## Tmco3 – Transmembrane and coiled-coil domain-containing protein 3 in Mus musculus [Q8BH01]

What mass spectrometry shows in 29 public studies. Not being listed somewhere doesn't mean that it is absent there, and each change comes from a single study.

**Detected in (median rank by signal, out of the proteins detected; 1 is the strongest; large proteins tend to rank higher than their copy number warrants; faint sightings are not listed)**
sublingual gland | rank 1400 of 3900 (1 study)
right atrium | rank 2100 of 5500 (1 study)
right ventricle | rank 2200 of 5100 (1 study)
colon epithelium (Mus musculus with Citrobacter rodentium) | rank 2600 of 6300 (1 study)
cortical astrocytes | rank 2700 of 6500 (1 study)
forebrain | rank 2900 of 7600 (1 study)
left atrium | rank 2700 of 5500 (1 study)
astrocytes | rank 3100 of 6200 (1 study)
embryonic fibroblasts | rank 4200 of 8900 (2 studies, 4100 to 4400)
MIN6 cells | rank 4200 of 8300 (1 study)
large intestine | rank 4200 of 7300 (1 study)
proximal colon | rank 3800 of 5900 (1 study)
pancreatic islets | rank 4600 of 8400 (3 studies, 3600 to 4700)
lung fibroblasts | rank 4200 of 7100 (1 study)
dorsal root ganglion | rank 4100 of 6600 (2 studies, 2900 to 5300)
colon epithelial cells | rank 4300 of 6800 (3 studies, 2000 to 5000)
kidney | rank 6000 of 9000 (2 studies, 4700 to 7400)

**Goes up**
membrane fraction of bone marrow cells from INR leukemic mice co-cultured with bone marrow endothelial cells; Compound 27 Elovl1 inhibitor (7 days) vs vehicle: 1.7x (n=3)
EpCAM+ colonic epithelial cells sorted from distal colon of C57BL/6 mice; C. rodentium-attached vs non-attached cells, CRM12 infection at 6 dpi: 1.3x (n=3)
mouse EPP2 pancreatic cancer cells with doxycycline-induced Cas9; Elp3 knockout vs control, both DMSO: quantified only in Elp3 KO DMSO (n=5)
quiescent primary lung fibroblasts from mice, grown to confluence in culture; 450 mOsm/l medium vs 350 mOsm/l control, both at 37 °C: 1.5x (n=2)
mouse macrophages in culture; Neisseria OMVs (50 µg/mL, 24 h) vs PBS: 9x (n=3)
CD11b-positive microglia isolated from cerebrum of mice; APP NL-G-F knock-in vs wild type, 12 months old: quantified only in APP-KI 12 mo (n=3)
sorted male germ cells from mouse testis; zygotene vs leptotene spermatocytes: 2.8x (n=3)

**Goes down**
bone marrow-derived macrophages differentiated in vitro with M-CSF from C57BL/6J mice; LPS plus dexamethasone vs LPS alone (24 h): 2.5x (n=4)

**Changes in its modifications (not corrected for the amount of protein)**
T151 O-GalNAc glycosylation (Q8BH01): submandibular gland of six-month-old female mice; Galnt3 knockout vs wild type: 2x lower (n=2)